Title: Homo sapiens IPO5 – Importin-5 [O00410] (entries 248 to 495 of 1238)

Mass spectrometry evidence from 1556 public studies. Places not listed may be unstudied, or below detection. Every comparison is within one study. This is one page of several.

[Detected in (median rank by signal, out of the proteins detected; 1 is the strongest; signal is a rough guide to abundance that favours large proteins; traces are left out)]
  HMC3 cells | #450 of 8100 (2 studies, 100 to 800)
  HFF-1 cells | #350 of 4700 (4 studies, 230 to 600)
  Huh7 xenograft tumor (Homo sapiens with Mus musculus) | #340 of 4400 (1 study)
  SNU-423 cells | #410 of 6600 (1 study)
  glioblastoma cells | #310 of 3600 (7 studies, 90 to 1500)
  AC16 cells (Homo sapiens with Severe acute respiratory syndrome coronavirus 2) | #340 of 4400 (1 study)
  hippocampal graft (Homo sapiens with Mus musculus) | #450 of 7600 (1 study)
  urothelial tumoroids | #320 of 3800 (1 study)
  hTERT-BJ-5ta fibroblasts | #250 of 2300 (1 study)
  Ishikawa cells | #380 of 5400 (2 studies, 340 to 420)
  pancreatic duct-like organoids | #370 of 5200 (2 studies, 210 to 540)
  valve interstitial cells | #450 of 7600 (1 study)
  TT cells | #470 of 8100 (1 study)
  SW1710 cells | #260 of 2500 (1 study)
  A2780 cells | #410 of 6100 (4 studies, 240 to 660)
  JSQ-3 cells | #300 of 3300 (1 study)
  activated CD4+ T cells | #310 of 3400 (1 study)
  myoblasts | #270 of 2700 (2 studies, 250 to 300)
  colon cancer cells | #420 of 6100 (1 study)
  KM12L4a cells | #400 of 5600 (1 study)
  SK-BR-3 cells | #400 of 5600 (3 studies, 150 to 1300)
  LX-2 cells | #460 of 7300 (2 studies, 220 to 690)
  HCCLM3 cells | #410 of 5800 (1 study)
  SEM cells | #480 of 8100 (1 study)
  A431/CCKBR cells | #320 of 3500 (1 study)
  Burkitt lymphoma tumor | #370 of 4900 (1 study)
  SK-N-SH cells (Homo sapiens with Japanese encephalitis virus) | #300 of 3200 (1 study)
  A549 cells | #420 of 6200 (32 studies, middle half 330 to 760)
  iPSC-derived neurons | #440 of 6800 (6 studies, 290 to 900)
  SH-SY5Y cells | #460 of 7100 (16 studies, middle half 280 to 560)
  lung microvascular endothelial cells | #370 of 4600 (1 study)
  A375R cells | #410 of 5600 (1 study)
  MEL202 R625G-DEG cells | #480 of 7900 (1 study)
  LNCaP-abl cells | #240 of 1900 (1 study)
  QBI-293 cells | #460 of 7000 (1 study)
  dermal lymphatic endothelial cells | #380 of 4600 (1 study)
  PNT1A cells | #400 of 5300 (1 study)
  HFF-1 cells (Homo sapiens with Monkeypox virus) | #310 of 3000 (1 study)
  mesenchymal stem cells | #390 of 4800 (4 studies, 240 to 1100)
  gastric cancer cell lines | #480 of 7500 (1 study)
  MDA-MB-231 cells | #360 of 4200 (39 studies, middle half 180 to 510)
  786-O cells | #230 of 1600 (1 study)
  U2OS cells | #390 of 4800 (20 studies, middle half 170 to 660)
  DKFZ-BT40 cells | #420 of 5600 (1 study)
  SK-N-SH cells (Homo sapiens with West Nile virus) | #320 of 3200 (1 study)
  dermal fibroblasts | #420 of 5300 (10 studies, middle half 300 to 610)
  NCI-H1975 cells | #420 of 5500 (2 studies, 400 to 450)
  BxPC-3 cells | #330 of 3300 (3 studies, 330 to 420)
  NB4 cells | #400 of 4900 (2 studies, 210 to 590)
  SK-MEL-239 cells | #400 of 4700 (1 study)
  organotypic epidermis | #480 of 6700 (1 study)
  bone marrow stromal cells | #310 of 2800 (2 studies, 260 to 360)
  ARPE-19 cells | #480 of 6600 (2 studies, 390 to 560)
  hESC-derived organoids | #500 of 7200 (1 study)
  Caki-1 cells | #280 of 2200 (3 studies, 190 to 350)
  NCI-H292 cells | #270 of 2000 (1 study)
  SUM159PT cells | #450 of 5600 (5 studies, 160 to 570)
  trophectoderm stem cells | #330 of 3000 (1 study)
  H1299 cells | #510 of 7300 (3 studies, 510 to 760)
  osteosarcoma cells | #510 of 7100 (1 study)
  OCI-AML3 cells | #400 of 4300 (3 studies, 220 to 570)
  fibroblasts (Homo sapiens with Human betaherpesvirus 5) | #500 of 6900 (1 study)
  olfactory neuroepithelial cells | #330 of 2900 (1 study)
  HaCaT cells (Homo sapiens with Human alphaherpesvirus 1) | #460 of 5800 (1 study)
  gingival fibroblasts (Homo sapiens with Human alphaherpesvirus 1) | #440 of 5200 (1 study)
  AC16 cells | #490 of 6500 (2 studies, 460 to 520)
  skin fibroblasts | #380 of 3900 (8 studies, middle half 230 to 540)
  iPSC-derived podocytes | #360 of 3400 (1 study)
  epithelial cells | #330 of 2900 (1 study)
  enteroids | #500 of 6300 (1 study)
  myoblasts (Homo sapiens with Zika virus) | #360 of 3300 (1 study)
  bone marrow mesenchymal stem cells | #470 of 5500 (2 studies, 260 to 670)
  NCI-H2030 cells | #500 of 6500 (2 studies, 460 to 550)
  Huh7 cells | #510 of 6500 (14 studies, middle half 360 to 780)
  LN-18 cells | #300 of 2300 (1 study)
  MCF7 and T47D cells | #540 of 7400 (1 study)
  OCI-AML2 cells | #460 of 5200 (2 studies, 340 to 580)
  acute myeloid leukemia cells | #420 of 4300 (1 study)
  Hs 578T cells | #480 of 5600 (2 studies, 420 to 540)
  2102Ep cells | #360 of 3200 (1 study)
  medulloblastoma tumor | #580 of 8300 (1 study)
  SK-N-BE(2) cells (Homo sapiens with Human alphaherpesvirus 3) | #480 of 5600 (1 study)
  podocytes | #330 of 2700 (2 studies, 140 to 520)
  HCC827 cells | #430 of 4500 (2 studies, 200 to 670)
  JeKo-1 cells | #480 of 5500 (1 study)
  DKFZ-BT66 cells | #490 of 5700 (1 study)
  frontal lobe | #350 of 3000 (1 study)
  BT40 cells | #440 of 4600 (1 study)
  VCaP cells | #520 of 6300 (2 studies, 390 to 640)
  NUGC cells | #310 of 2200 (1 study)
  HT-29 cells | #550 of 7100 (6 studies, 260 to 2200)
  THP-1 macrophages (Homo sapiens with Vaccinia virus) | #560 of 7200 (1 study)
  BT12 cells | #320 of 2400 (1 study)
  MFM223 and MDA-MB-231 cells | #550 of 6900 (1 study)
  OSU-CLL cells | #190 of 840 (1 study)
  K562 cells | #510 of 5900 (23 studies, middle half 310 to 690)
  prostate cancer cells | #560 of 7100 (3 studies, 210 to 660)
  C1R cells | #320 of 2200 (1 study)
  CD34+ bone marrow cells | #430 of 4100 (1 study)
  SK-N-SH cells | #390 of 3300 (1 study)
  RPTEC/TERT1 cells | #390 of 3300 (2 studies, 310 to 460)
  A549 cells (Homo sapiens with Influenza A virus) | #570 of 7100 (4 studies, 230 to 960)
  NCI-H23 cells | #500 of 5400 (2 studies, 490 to 500)
  HUVEC | #530 of 6000 (7 studies, 210 to 880)
  pancreatic stellate cells | #360 of 2800 (2 studies, 110 to 610)
  giant cell tumor of bone cells | #570 of 7000 (1 study)
  Flp-In T-REx 293 cells | #620 of 8300 (1 study)
  Ewing sarcoma cells | #590 of 7300 (1 study)
  RKO cells | #500 of 5200 (9 studies, middle half 340 to 660)
  H1792 cells | #370 of 2900 (1 study)
  Hs 766T cells | #360 of 2700 (1 study)
  bone marrow mesenchymal progenitor cells | #410 of 3500 (1 study)
  MO3.13 cells | #300 of 1800 (4 studies, 130 to 460)
  WaGa cells (Homo sapiens with Merkel cell polyomavirus) | #450 of 4200 (1 study)
  neural progenitor cells | #530 of 5700 (5 studies, 270 to 780)
  CD34+ hematopoietic stem/progenitor cells | #590 of 7000 (1 study)
  HepG2 cells | #540 of 6000 (20 studies, middle half 380 to 840)
  RD cells | #620 of 7700 (2 studies, 570 to 660)
  UPMD2 cells | #400 of 3200 (1 study)
  iPSC-derived midbrain progenitor cells | #580 of 6700 (1 study)
  SUP-T1 cells | #370 of 2700 (2 studies, 190 to 540)
  LS174T cells | #490 of 4700 (2 studies, 300 to 680)
  induced regulatory T cells | #420 of 3500 (1 study)
  THP-1 cells (Homo sapiens with Semliki Forest virus) | #500 of 4900 (1 study)
  hematopoietic stem cells | #420 of 3500 (1 study)
  SF188 cells | #380 of 2800 (1 study)
  blood | #340 of 2200 (2 studies, 160 to 520)
  adipocytes | #440 of 3700 (2 studies, 130 to 760)
  peripheral blood leukemia cells | #550 of 5600 (3 studies, 540 to 560)
  brain endothelial cells | #670 of 8500 (1 study)
  colorectal cancer organoids | #500 of 4600 (4 studies, 180 to 700)
  sperm | #370 of 2600 (9 studies, middle half 170 to 630)
  SK-HEP-1 cells | #440 of 3600 (1 study)
  bone marrow mesenchymal stromal cells | #510 of 4800 (2 studies, 160 to 860)
  OV81.2 cells | #620 of 7200 (1 study)
  Ramos cells | #500 of 4500 (5 studies, 150 to 590)
  granulosa cells | #470 of 4000 (4 studies, 88 to 590)
  UMRC-2 cells | #370 of 2400 (1 study)
  ovarian tumor | #640 of 7300 (3 studies, 620 to 1400)
  iPSC-derived retinal pigment epithelium | #660 of 7600 (1 study)
  synovial fibroblasts | #480 of 4100 (2 studies, 210 to 750)
  MNT-1 cells | #580 of 5800 (2 studies, 230 to 920)
  cholangiocytes | #660 of 7500 (1 study)
  aortic endothelial cells | #600 of 6100 (2 studies, 460 to 730)
  BE(2)-C cells | #560 of 5400 (2 studies, 420 to 710)
  patient-derived glioblastoma cells | #490 of 4100 (1 study)
  HMy2.C1R cells | #680 of 7700 (1 study)
  mitral valve | #420 of 3000 (1 study)
  aortic smooth muscle cells | #560 of 5300 (1 study)
  PeTa cells | #470 of 3700 (1 study)
  patient-derived tumoroids | #630 of 6600 (1 study)
  kidney endothelial cells | #720 of 8500 (1 study)
  IGROV1 cells | #560 of 5200 (1 study)
  SK-N-SH cells (Homo sapiens with Severe acute respiratory syndrome coronavirus 2) | #530 of 4600 (1 study)
  foreskin fibroblasts | #430 of 3000 (3 studies, 180 to 460)
  Huh7 cells (Homo sapiens with Severe acute respiratory syndrome coronavirus 2) | #610 of 5900 (2 studies, 430 to 780)
  iPSC-derived cardiomyocytes | #540 of 4600 (8 studies, middle half 450 to 900)
  RCC4 cells | #630 of 6300 (1 study)
  SK-OV-3 cells | #520 of 4400 (4 studies, 180 to 840)
  keratinocytes | #500 of 4000 (5 studies, 180 to 1200)
  BT-474 cells | #610 of 5800 (4 studies, 240 to 700)
  cardiac fibroblasts | #450 of 3200 (2 studies, 230 to 670)
  SNU-387 cells | #630 of 6300 (2 studies, 300 to 970)
  bronchial epithelial cells (Homo sapiens with Severe acute respiratory syndrome coronavirus 2) | #590 of 5400 (1 study)
  bronchial epithelial cells (Homo sapiens with Severe acute respiratory syndrome-related coronavirus) | #590 of 5400 (1 study)
  breast cell lines | #390 of 2300 (1 study)
  MIA PaCa-2 cells | #580 of 5200 (12 studies, middle half 370 to 660)
  peripheral blood AML blasts | #600 of 5500 (1 study)
  colorectal tumor | #510 of 4000 (5 studies, 290 to 1700)
  Panc-1 cells | #620 of 5900 (7 studies, 230 to 990)
  NT2 cells | #630 of 6100 (2 studies, 460 to 810)
  NLF cells | #480 of 3600 (1 study)
  Capan-2 cells | #490 of 3700 (2 studies, 330 to 660)
  pancreatic cancer cell lines | #480 of 3500 (1 study)
  PL45 cells | #410 of 2500 (1 study)
  semen | #230 of 780 (1 study)
  H292 cells | #340 of 1700 (1 study)
  IMR-90 cells | #710 of 7500 (1 study)
  oocytes | #360 of 1900 (1 study)
  prostate tumor xenograft | #320 of 1500 (1 study)
  LNCaP cells | #580 of 5000 (8 studies, middle half 430 to 840)
  MV4-11 cells | #660 of 6300 (6 studies, 320 to 1300)
  22Rv1 cells | #590 of 5100 (9 studies, middle half 430 to 720)
  iPSC-derived endothelial cells | #680 of 6700 (1 study)
  BPH1 cells | #330 of 1600 (1 study)
  HCC1937 cells | #540 of 4100 (1 study)
  telencephalic organoids | #650 of 5900 (1 study)
  OPM-2 cells | #760 of 8100 (1 study)
  stem cell-derived islets | #590 of 4700 (1 study)
  RPMI-8226 cells | #600 of 4900 (3 studies, 560 to 1100)
  memory T cells | #650 of 5500 (1 study)
  Huh1 cells | #670 of 5900 (2 studies, 140 to 1200)
  ECRF24 cells | #500 of 3300 (1 study)
  iPSC-derived cortical neurons | #640 of 5500 (2 studies, 510 to 780)
  SK-N-BE(2) cells | #710 of 6600 (2 studies, 580 to 840)
  umbilical vein endothelial cells | #560 of 4100 (6 studies, 230 to 710)
  T-ALL cells | #610 of 4800 (2 studies, 600 to 610)
  lung endothelial cells | #810 of 8500 (1 study)
  intrahepatic cholangiocarcinoma cell lines | #450 of 2700 (1 study)
  Merkel cell carcinoma xenograft tumor (Homo sapiens with Mus musculus) | #910 of 11000 (1 study)
  IMR-32 cells | #500 of 3200 (1 study)
  LP-1 cells | #800 of 8100 (1 study)
  cardiac endothelial cells | #810 of 8400 (1 study)
  A549 cells (Homo sapiens with Severe acute respiratory syndrome coronavirus 2) | #570 of 4100 (4 studies, 320 to 850)
  T cells | #560 of 3900 (6 studies, 190 to 1300)
  liver endothelial cells | #820 of 8400 (1 study)
  circulating osteoprogenitor cells | #480 of 2900 (1 study)
  EA.hy926 cells | #800 of 7900 (2 studies, 770 to 840)
  cortical neurons | #420 of 2200 (1 study)
  EBC-1 cells | #640 of 5000 (2 studies, 240 to 1000)
  A431 cells | #710 of 6200 (4 studies, 280 to 990)
  brain organoids (Homo sapiens with Oropouche virus) | #660 of 5200 (1 study)
  CD8+ T cells | #480 of 2800 (2 studies, 410 to 540)
  RT-112 cells | #460 of 2600 (2 studies, 260 to 660)
  NBL-S cells | #570 of 3900 (1 study)
  placenta | #360 of 1600 (1 study)
  retina | #580 of 4100 (2 studies, 360 to 810)
  OVSAHO cells | #650 of 5000 (1 study)
  A549-ACE2 cells (Homo sapiens with Severe acute respiratory syndrome coronavirus 2) | #690 of 5700 (3 studies, 160 to 850)
  THP-1 cells | #610 of 4400 (18 studies, middle half 370 to 940)
  RD cells (Homo sapiens with Enterovirus A71) | #470 of 2600 (1 study)
  T24 cells | #500 of 3000 (3 studies, 160 to 600)
  AGS cells | #670 of 5300 (3 studies, 390 to 950)
  OVCAR-3 cells | #790 of 7300 (3 studies, 580 to 1100)
  HEK293T cells (Homo sapiens with Human immunodeficiency virus 1) | #260 of 800 (1 study)
  blastocyst | #700 of 5800 (1 study)
  hCMEC/D3 cells | #690 of 5500 (2 studies, 540 to 840)
  THP-1 macrophages | #640 of 4800 (9 studies, middle half 590 to 950)
  Huh7 cells (Homo sapiens with MERS coronavirus) | #770 of 6900 (1 study)
  SK-MEL-2 cells | #850 of 8000 (1 study)
  astrocytes (Homo sapiens with Severe acute respiratory syndrome coronavirus 2) | #710 of 5600 (1 study)
  Caco-2 cells | #640 of 4500 (7 studies, 200 to 1100)
  bronchial epithelial cells | #580 of 3700 (3 studies, 560 to 740)
  HaCaT cells | #480 of 2500 (9 studies, middle half 420 to 530)
  pleura | #720 of 5500 (1 study)
  OE19 cells | #560 of 3200 (1 study)
  iPSC-derived astrocytes | #810 of 6800 (4 studies, 570 to 1800)
  Hs68 cells | #330 of 1200 (1 study)
  H441 cells | #860 of 7600 (3 studies, 700 to 1100)
  low-density neutrophils | #560 of 3200 (1 study)
  brain microvascular endothelial cells | #690 of 4900 (5 studies, 460 to 850)
  hepatic progenitor cells | #570 of 3400 (1 study)
  naive T cells | #730 of 5400 (1 study)
  H1688 cells | #460 of 2200 (1 study)
  melanoma | #850 of 7300 (3 studies, 680 to 2000)
  pancreatic tumor | #900 of 8200 (2 studies, 520 to 1300)
  induced neurons | #760 of 5900 (5 studies, 430 to 1200)
  pericytes (Homo sapiens with Human immunodeficiency virus 1 with Severe acute respiratory syndrome coronavirus 2) | #800 of 6500 (1 study)